Title: Dmel\CG31086 (Uncharacterized protein, isoform A) in Drosophila melanogaster

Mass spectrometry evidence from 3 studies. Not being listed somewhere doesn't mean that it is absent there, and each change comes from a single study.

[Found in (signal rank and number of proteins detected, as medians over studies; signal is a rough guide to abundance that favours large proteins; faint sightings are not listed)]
- midgut | rank 290 of 2400 (1 study)
- larva | rank 560 of 5100 (2 studies, 490 to 620)
- prepupa | rank 820 of 6900 (1 study)

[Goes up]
- heterozygous dilp1 mutation vs mtDNA mutator alone [whole third instar Drosophila melanogaster larvae]: 1.6-fold (n=4)